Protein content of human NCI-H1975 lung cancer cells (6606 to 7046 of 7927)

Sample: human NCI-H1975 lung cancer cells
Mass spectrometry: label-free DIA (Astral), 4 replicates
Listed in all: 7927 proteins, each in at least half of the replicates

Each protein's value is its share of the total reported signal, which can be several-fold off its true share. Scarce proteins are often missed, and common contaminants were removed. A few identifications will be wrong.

| Gene name | Abundance (ppm) | Found in |
| --- | --- | --- |
| ZNF112 | 3.2 | 2/4 |
| FBXL8 | 3.2 | 4/4 |
| MITD1 | 3.2 | 4/4 |
| STK17B | 3.2 | 4/4 |
| SEMA3C | 3.2 | 4/4 |
| DPP8 | 3.2 | 4/4 |
| SHKBP1 | 3.2 | 4/4 |
| ANKRD16 | 3.2 | 4/4 |
| GORAB | 3.2 | 4/4 |
| COMMD8 | 3.2 | 4/4 |
| MAD2L2 | 3.2 | 4/4 |
| MGAT5 | 3.2 | 4/4 |
| ZBED1 | 3.2 | 4/4 |
| GAB1 | 3.2 | 4/4 |
| NAA80 | 3.2 | 4/4 |
| SMIM26 | 3.2 | 4/4 |
| IFT172 | 3.2 | 4/4 |
| PARD6B | 3.2 | 4/4 |
| FBXO5 | 3.1 | 3/4 |
| BACE1 | 3.1 | 3/4 |
| SARDH | 3.1 | 4/4 |
| HERPUD2 | 3.1 | 4/4 |
| SP2 | 3.1 | 4/4 |
| SFXN2 | 3.1 | 4/4 |
| IGF1R | 3.1 | 4/4 |
| SMIM20 | 3.1 | 4/4 |
| ARSF/ARSL/ARSD/… | 3.1 | 3/4 |
| MMAA | 3.1 | 4/4 |
| DSCC1 | 3.1 | 4/4 |
| MAST2 | 3.1 | 4/4 |
| KLHL36 | 3.1 | 4/4 |
| CHPF | 3.1 | 4/4 |
| TFPT | 3.1 | 4/4 |
| SCYL3 | 3.1 | 4/4 |
| FEZ2 | 3.1 | 4/4 |
| CENPQ | 3.1 | 4/4 |
| RLIM | 3.1 | 4/4 |
| UBE3D | 3.1 | 3/4 |
| YBX2 | 3.1 | 4/4 |
| SLC41A3 | 3.1 | 4/4 |
| ITGB1BP1 | 3.1 | 4/4 |
| PLPP3 | 3.1 | 4/4 |
| CPE | 3.1 | 4/4 |
| ATF2 | 3 | 4/4 |
| UBAP1 | 3 | 4/4 |
| CLK4 | 3 | 3/4 |
| BRSK2 | 3 | 2/4 |
| SLC25A46 | 3 | 4/4 |
| DNA2 | 3 | 4/4 |
| COL7A1 | 3 | 4/4 |
| TTF1 | 3 | 4/4 |
| RFLNB | 3 | 4/4 |
| TNFRSF10A | 3 | 4/4 |
| SHQ1 | 3 | 4/4 |
| KIF18B | 3 | 4/4 |
| KLHDC8B | 3 | 3/4 |
| RUFY3 | 3 | 4/4 |
| ZHX1 | 3 | 4/4 |
| ERO1B | 3 | 2/4 |
| SIVA1 | 3 | 4/4 |
| NECTIN3 | 3 | 4/4 |
| PHF1 | 3 | 4/4 |
| TAF8 | 3 | 4/4 |
| ASXL2 | 3 | 4/4 |
| FBXW5 | 3 | 4/4 |
| LCMT2 | 3 | 4/4 |
| ULK1 | 3 | 4/4 |
| CFAP97 | 3 | 4/4 |
| RHPN2 | 3 | 4/4 |
| MEX3C | 3 | 4/4 |
| GTF2H2C | 3 | 4/4 |
| AZI2 | 3 | 4/4 |
| FGD4 | 3 | 4/4 |
| OXNAD1 | 3 | 4/4 |
| SNX11 | 3 | 4/4 |
| HEMK2 | 3 | 4/4 |
| ZC3H3 | 3 | 3/4 |
| SLC15A4 | 3 | 4/4 |
| SORBS1 | 3 | 4/4 |
| TMEM184C | 2.9 | 4/4 |
| PLIN2 | 2.9 | 4/4 |
| EPC1 | 2.9 | 4/4 |
| CCDC71L | 2.9 | 4/4 |
| ZFY/ZFX | 2.9 | 3/4 |
| FRMD5 | 2.9 | 4/4 |
| MFSD8 | 2.9 | 4/4 |
| NAP1L5 | 2.9 | 3/4 |
| ZNF106 | 2.9 | 4/4 |
| PLEKHM2 | 2.9 | 4/4 |
| TMEM9B | 2.9 | 4/4 |
| B3GNT2 | 2.9 | 3/4 |
| KYAT1 | 2.9 | 3/4 |
| FHIP1B | 2.9 | 4/4 |
| RTN4 | 2.9 | 4/4 |
| TMEM35B | 2.9 | 3/4 |
| CRCP | 2.9 | 4/4 |
| GPBP1L1 | 2.9 | 4/4 |
| PIP4P2 | 2.9 | 3/4 |
| ZFPM1 | 2.9 | 4/4 |
| RGL2 | 2.9 | 3/4 |
| DNAJC10 | 2.9 | 4/4 |
| LRRC14 | 2.9 | 4/4 |
| RPP21 | 2.9 | 4/4 |
| GNPTAB | 2.9 | 4/4 |
| OPHN1 | 2.9 | 4/4 |
| ISY1 | 2.9 | 4/4 |
| ELFN2 | 2.9 | 4/4 |
| KANSL2 | 2.9 | 4/4 |
| ZNF316 | 2.9 | 4/4 |
| ATG4C | 2.9 | 3/4 |
| EEF2KMT | 2.9 | 4/4 |
| DIS3L | 2.9 | 4/4 |
| USF1 | 2.9 | 4/4 |
| TRAF3IP1 | 2.9 | 4/4 |
| CIAO3 | 2.9 | 4/4 |
| SLC23A2 | 2.9 | 4/4 |
| TWNK | 2.9 | 4/4 |
| DNAL1 | 2.9 | 4/4 |
| PANK2 | 2.9 | 4/4 |
| GEN1 | 2.9 | 4/4 |
| PDE2A | 2.9 | 3/4 |
| KLHDC2 | 2.9 | 4/4 |
| PIK3R1 | 2.9 | 4/4 |
| TMCC1 | 2.9 | 4/4 |
| MPV17 | 2.9 | 3/4 |
| MTFMT | 2.9 | 4/4 |
| STRIP2 | 2.9 | 4/4 |
| ING1 | 2.8 | 4/4 |
| ZNF146 | 2.8 | 4/4 |
| PRAME | 2.8 | 4/4 |
| HROB | 2.8 | 3/4 |
| ZNF581 | 2.8 | 3/4 |
| FZD6 | 2.8 | 4/4 |
| ABHD4 | 2.8 | 4/4 |
| TRAPPC9 | 2.8 | 4/4 |
| ELMO3 | 2.8 | 4/4 |
| SERGEF | 2.8 | 4/4 |
| ZFP2 | 2.8 | 3/4 |
| HAUS1 | 2.8 | 4/4 |
| TMEM185B | 2.8 | 3/4 |
| ANKIB1 | 2.8 | 4/4 |
| CYB561 | 2.8 | 2/4 |
| PHF20 | 2.8 | 4/4 |
| DNAJC25 | 2.8 | 4/4 |
| MED7 | 2.8 | 4/4 |
| CNEP1R1 | 2.8 | 4/4 |
| CADM1 | 2.8 | 4/4 |
| PNPLA4 | 2.8 | 3/4 |
| NEU3 | 2.8 | 4/4 |
| SAC3D1 | 2.8 | 4/4 |
| YY2 | 2.8 | 4/4 |
| DNM1 | 2.8 | 4/4 |
| MIF4GD | 2.8 | 4/4 |
| FAM8A1 | 2.8 | 4/4 |
| C3orf33 | 2.8 | 3/4 |
| MLLT10 | 2.8 | 4/4 |
| IFT56 | 2.8 | 4/4 |
| VEZT | 2.8 | 4/4 |
| COX17 | 2.8 | 4/4 |
| TADA1 | 2.8 | 4/4 |
| SNRNP48 | 2.8 | 4/4 |
| TAPT1 | 2.8 | 4/4 |
| RAB28 | 2.8 | 4/4 |
| TUSC1 | 2.8 | 4/4 |
| ELF2 | 2.7 | 4/4 |
| TMEM179B | 2.7 | 3/4 |
| WHR1 | 2.7 | 4/4 |
| JAG1 | 2.7 | 4/4 |
| SCLT1 | 2.7 | 4/4 |
| GRAMD2B | 2.7 | 4/4 |
| HRH1 | 2.7 | 4/4 |
| SCAPER | 2.7 | 4/4 |
| DSE | 2.7 | 3/4 |
| SPNS1 | 2.7 | 4/4 |
| SLCO4A1 | 2.7 | 4/4 |
| SSBP3 | 2.7 | 4/4 |
| ZNF444 | 2.7 | 4/4 |
| RAB3A | 2.7 | 4/4 |
| GID8 | 2.7 | 4/4 |
| TRIM38 | 2.7 | 4/4 |
| PEAK1 | 2.7 | 4/4 |
| TNRC18 | 2.7 | 4/4 |
| ERICH1 | 2.7 | 4/4 |
| FBXO42 | 2.7 | 4/4 |
| HOMER1 | 2.7 | 4/4 |
| SENP2 | 2.7 | 4/4 |
| PAGR1 | 2.7 | 4/4 |
| SLF2 | 2.7 | 4/4 |
| BIRC5 | 2.7 | 4/4 |
| RLF | 2.7 | 4/4 |
| KLHL22 | 2.7 | 4/4 |
| SMPD2 | 2.7 | 4/4 |
| SHFL | 2.7 | 4/4 |
| DOCK4 | 2.7 | 4/4 |
| SPPL2A | 2.7 | 4/4 |
| ZNF668 | 2.7 | 4/4 |
| ICE1 | 2.7 | 4/4 |
| POMT2 | 2.6 | 4/4 |
| AP5Z1 | 2.6 | 4/4 |
| GLB1L2 | 2.6 | 4/4 |
| ZMIZ2 | 2.6 | 3/4 |
| FPGT | 2.6 | 4/4 |
| ST3GAL4 | 2.6 | 4/4 |
| NUDT19 | 2.6 | 3/4 |
| FZD7 | 2.6 | 4/4 |
| PIK3C2B | 2.6 | 4/4 |
| SUPT7L | 2.6 | 4/4 |
| MMADHC | 2.6 | 4/4 |
| SLC39A10 | 2.6 | 4/4 |
| BICC1 | 2.6 | 3/4 |
| SIPA1L2 | 2.6 | 4/4 |
| MAPK12 | 2.6 | 3/4 |
| NUDT18 | 2.6 | 4/4 |
| DCLK1 | 2.6 | 4/4 |
| STRIP1 | 2.6 | 4/4 |
| ERF | 2.6 | 4/4 |
| IQSEC2 | 2.6 | 4/4 |
| CNOT6 | 2.6 | 4/4 |
| PGS1 | 2.6 | 4/4 |
| NAA16 | 2.6 | 4/4 |
| FAM117B | 2.6 | 4/4 |
| ASRGL1 | 2.6 | 4/4 |
| NADK | 2.6 | 4/4 |
| POMGNT1 | 2.6 | 4/4 |
| FAM110A | 2.6 | 3/4 |
| TXNRD3 | 2.6 | 3/4 |
| GGT7 | 2.6 | 4/4 |
| STIL | 2.6 | 4/4 |
| GBP5 | 2.6 | 4/4 |
| TRPC4AP | 2.6 | 4/4 |
| TMBIM1 | 2.6 | 4/4 |
| EML2 | 2.6 | 4/4 |
| CEP63 | 2.6 | 3/4 |
| GLI3 | 2.6 | 4/4 |
| PTX3 | 2.6 | 4/4 |
| CCDC97 | 2.6 | 4/4 |
| TMEM222 | 2.6 | 4/4 |
| PPTC7 | 2.5 | 4/4 |
| ENTPD5 | 2.5 | 4/4 |
| WDSUB1 | 2.5 | 4/4 |
| UQCC6 | 2.5 | 3/4 |
| CERCAM | 2.5 | 4/4 |
| IRX5 | 2.5 | 4/4 |
| STYX | 2.5 | 4/4 |
| SEPSECS | 2.5 | 3/4 |
| ADCY9 | 2.5 | 4/4 |
| ZNF724 | 2.5 | 3/4 |
| C6orf132 | 2.5 | 2/4 |
| FBXL6 | 2.5 | 4/4 |
| ZFAND3 | 2.5 | 4/4 |
| RAPGEF1 | 2.5 | 4/4 |
| HCFC2 | 2.5 | 4/4 |
| ALMS1 | 2.5 | 4/4 |
| FUT11 | 2.5 | 4/4 |
| MRC2 | 2.5 | 4/4 |
| MKRN1 | 2.5 | 4/4 |
| FBXW2 | 2.5 | 4/4 |
| DIP2A | 2.5 | 4/4 |
| ZNF460 | 2.5 | 3/4 |
| PTPRS | 2.5 | 4/4 |
| ZNF277 | 2.5 | 4/4 |
| PPM1H | 2.5 | 4/4 |
| PEX12 | 2.5 | 4/4 |
| PHF12 | 2.5 | 4/4 |
| MED26 | 2.5 | 4/4 |
| UNC119 | 2.5 | 4/4 |
| METTL18 | 2.5 | 4/4 |
| NIN | 2.5 | 4/4 |
| NRP1 | 2.5 | 3/4 |
| TARBP1 | 2.5 | 4/4 |
| CDC25B | 2.5 | 4/4 |
| RASSF7 | 2.5 | 4/4 |
| ELF1 | 2.5 | 4/4 |
| RGPD8/RGPD5 | 2.5 | 4/4 |
| RIPK4 | 2.5 | 4/4 |
| EVI2B | 2.5 | 4/4 |
| DCAF10 | 2.5 | 4/4 |
| USP30 | 2.5 | 4/4 |
| PAFAH2 | 2.5 | 4/4 |
| GATA6 | 2.5 | 2/4 |
| FAAP100 | 2.5 | 4/4 |
| MID1IP1 | 2.5 | 3/4 |
| TLCD1 | 2.5 | 3/4 |
| NABP1 | 2.4 | 3/4 |
| DOK1 | 2.4 | 4/4 |
| ANKRD27 | 2.4 | 4/4 |
| ESPL1 | 2.4 | 4/4 |
| CHD7 | 2.4 | 4/4 |
| RGPD4/RGPD3/RGPD8/… | 2.4 | 4/4 |
| PBX1 | 2.4 | 4/4 |
| SLC35E1 | 2.4 | 4/4 |
| ZNF532 | 2.4 | 4/4 |
| KIAA0586 | 2.4 | 4/4 |
| CHST3 | 2.4 | 4/4 |
| MED22 | 2.4 | 4/4 |
| CENPT | 2.4 | 4/4 |
| MYO5B | 2.4 | 4/4 |
| FIRRM | 2.4 | 4/4 |
| LPGAT1 | 2.4 | 4/4 |
| KDM5B | 2.4 | 4/4 |
| EFCAB14 | 2.4 | 4/4 |
| MAP7 | 2.4 | 2/4 |
| SZT2 | 2.4 | 4/4 |
| SH3BP1/BARGIN | 2.4 | 4/4 |
| BTBD2 | 2.4 | 4/4 |
| ARMCX1 | 2.4 | 4/4 |
| SEC61A2 | 2.4 | 3/4 |
| HECTD4 | 2.4 | 3/4 |
| RIN2 | 2.4 | 3/4 |
| PLCD1 | 2.4 | 4/4 |
| NEIL2 | 2.4 | 4/4 |
| VAMP4 | 2.4 | 3/4 |
| SDCCAG8 | 2.4 | 4/4 |
| SMIM7 | 2.4 | 4/4 |
| CDC42EP2 | 2.4 | 4/4 |
| SELENOM | 2.4 | 4/4 |
| BMPR2 | 2.4 | 4/4 |
| TRMT2B | 2.4 | 4/4 |
| CSPP1 | 2.4 | 4/4 |
| DEPDC5 | 2.4 | 2/4 |
| MCOLN1 | 2.4 | 4/4 |
| AMOTL1 | 2.4 | 4/4 |
| USP40 | 2.4 | 4/4 |
| CCNL1 | 2.4 | 4/4 |
| MTNAP1 | 2.4 | 4/4 |
| SNX13 | 2.4 | 4/4 |
| TDRP | 2.3 | 4/4 |
| APBA3 | 2.3 | 4/4 |
| FXN | 2.3 | 4/4 |
| CASZ1 | 2.3 | 4/4 |
| NGRN | 2.3 | 4/4 |
| KLHL42 | 2.3 | 4/4 |
| ATP6V0D2 | 2.3 | 4/4 |
| SNX29 | 2.3 | 4/4 |
| CDK14 | 2.3 | 4/4 |
| SGTB | 2.3 | 4/4 |
| TTC14 | 2.3 | 4/4 |
| MTERF1 | 2.3 | 4/4 |
| SYNC | 2.3 | 3/4 |
| TOMM40L | 2.3 | 4/4 |
| LAMA5 | 2.3 | 4/4 |
| TOR2A | 2.3 | 4/4 |
| CDKN1A | 2.3 | 3/4 |
| PHF19 | 2.3 | 2/4 |
| ADNP2 | 2.3 | 4/4 |
| DAXX | 2.3 | 4/4 |
| NFYC | 2.3 | 4/4 |
| AMMECR1L | 2.3 | 4/4 |
| UBE2J2 | 2.3 | 4/4 |
| PRKRIP1 | 2.3 | 3/4 |
| TROAP | 2.3 | 4/4 |
| ZCCHC4 | 2.3 | 4/4 |
| KDM6A | 2.3 | 4/4 |
| RNF34 | 2.3 | 4/4 |
| SIAH1 | 2.3 | 3/4 |
| TMEM68 | 2.3 | 4/4 |
| ZNHIT3 | 2.3 | 2/4 |
| ADCY3 | 2.3 | 4/4 |
| JMY | 2.3 | 4/4 |
| TRAPPC10 | 2.3 | 4/4 |
| OSBPL5 | 2.3 | 4/4 |
| TEP1 | 2.3 | 3/4 |
| MPP2 | 2.3 | 3/4 |
| CRELD1 | 2.3 | 4/4 |
| TTYH3 | 2.3 | 4/4 |
| RAVER2 | 2.2 | 4/4 |
| MAP4K3 | 2.2 | 4/4 |
| TRAPPC6A | 2.2 | 2/4 |
| ANKRD39 | 2.2 | 2/4 |
| RHBDD3 | 2.2 | 3/4 |
| CLMP | 2.2 | 4/4 |
| UBE3B | 2.2 | 4/4 |
| CBX2 | 2.2 | 4/4 |
| SGO2 | 2.2 | 4/4 |
| SECISBP2L | 2.2 | 4/4 |
| UBN2 | 2.2 | 4/4 |
| SORT1 | 2.2 | 4/4 |
| ASB1 | 2.2 | 4/4 |
| ADAT3 | 2.2 | 4/4 |
| MANBA | 2.2 | 4/4 |
| ADGRG6 | 2.2 | 4/4 |
| AGPAT2 | 2.2 | 4/4 |
| LTBR | 2.2 | 4/4 |
| UBTD1 | 2.2 | 2/4 |
| ADARB1 | 2.2 | 4/4 |
| FAM210B | 2.2 | 4/4 |
| KDM4B | 2.2 | 4/4 |
| EPC2 | 2.2 | 4/4 |
| IRF9 | 2.2 | 3/4 |
| IBTK | 2.2 | 4/4 |
| GLMP | 2.2 | 3/4 |
| SENP1 | 2.2 | 4/4 |
| METAP1D | 2.2 | 3/4 |
| PRKD3 | 2.2 | 4/4 |
| ANGEL1 | 2.2 | 4/4 |
| ALKBH6 | 2.2 | 4/4 |
| MAGI3 | 2.2 | 4/4 |
| PCGF5 | 2.2 | 4/4 |
| SPATA2 | 2.2 | 2/4 |
| PLAUR | 2.2 | 4/4 |
| NFKBIE | 2.2 | 4/4 |
| POMP | 2.2 | 4/4 |
| GPR108 | 2.2 | 4/4 |
| TFAP2C | 2.1 | 2/4 |
| NCOA2 | 2.1 | 4/4 |
| SNAPC4 | 2.1 | 4/4 |
| RGS3 | 2.1 | 4/4 |
| GPN3 | 2.1 | 4/4 |
| G6PC3 | 2.1 | 4/4 |
| ZNF691 | 2.1 | 4/4 |
| GON4L | 2.1 | 4/4 |
| DZIP3 | 2.1 | 4/4 |
| TBC1D8B | 2.1 | 4/4 |
| FAM234B | 2.1 | 4/4 |
| MED13 | 2.1 | 4/4 |
| BTN2A1 | 2.1 | 3/4 |
| GGNBP2 | 2.1 | 4/4 |
| SLC27A1 | 2.1 | 4/4 |
| TMEM51 | 2.1 | 4/4 |
| FIZ1 | 2.1 | 4/4 |
| ABL2 | 2.1 | 4/4 |
| GALNT4 | 2.1 | 3/4 |
| CYTH1 | 2.1 | 4/4 |
| PUS7L | 2.1 | 4/4 |
| POLR1E | 2.1 | 3/4 |
| NHSL1 | 2.1 | 3/4 |
| BARD1 | 2.1 | 4/4 |
| CHD6 | 2.1 | 4/4 |
| C6orf120 | 2.1 | 4/4 |
| RAB11FIP2 | 2.1 | 3/4 |
| AP5M1 | 2.1 | 2/4 |
| ING3 | 2.1 | 4/4 |
| MLF1 | 2.1 | 3/4 |
| UBN1 | 2.1 | 4/4 |
| CEBPZOS | 2.1 | 3/4 |
| MITF | 2.1 | 2/4 |
| PPCDC | 2 | 3/4 |
| TBC1D32 | 2 | 2/4 |
| TMEM177 | 2 | 4/4 |
| SUPT20H | 2 | 4/4 |
| DENND5A | 2 | 4/4 |